**SLITRK2 (SLIT and NTRK-like protein 2) in Homo sapiens [Q9H156]**

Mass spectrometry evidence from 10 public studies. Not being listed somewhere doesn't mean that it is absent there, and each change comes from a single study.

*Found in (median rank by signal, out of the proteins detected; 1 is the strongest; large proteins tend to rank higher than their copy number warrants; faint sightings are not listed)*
- aqueous humor [no. 760 of 1500 (2 studies, 470 to 1100)]
- U937 cells [no. 2700 of 4400 (1 study)]
- brain [no. 3600 of 6300 (1 study)]
- cortical organoids [no. 3400 of 4900 (1 study)]
- HAP1 cells [no. 4300 of 7100 (1 study)]
- prefrontal cortex [no. 5300 of 8500 (1 study)]

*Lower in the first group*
- human hTERT-RPE-1 cells synchronised with palbociclib; 15 h (M/early G1) vs 0 h after release from palbociclib arrest: 1.4× (n=2)

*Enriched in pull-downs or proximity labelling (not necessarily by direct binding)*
- StcE E447D mucin pull-downs from human OVCAR-3 ovarian cancer cell lysate vs human OVCAR-3 ovarian cancer cell lysate; StcE E447D pull-down vs unenriched lysate: 250× (n=3)
- streptavidin pull-downs from patient-derived glioblastoma culture U3047MG; endocytosed biotinylated capture vs control capture, hypoxia: 3.8× (n=3)
- streptavidin pull-downs from patient-derived glioblastoma culture U3017MG; surface-biotinylated capture vs control capture, hypoxia: 8.4× (n=3)
- streptavidin pull-downs from patient-derived glioblastoma culture U3017MG; endocytosed biotinylated capture vs control capture, hypoxia: 9.3× (n=3)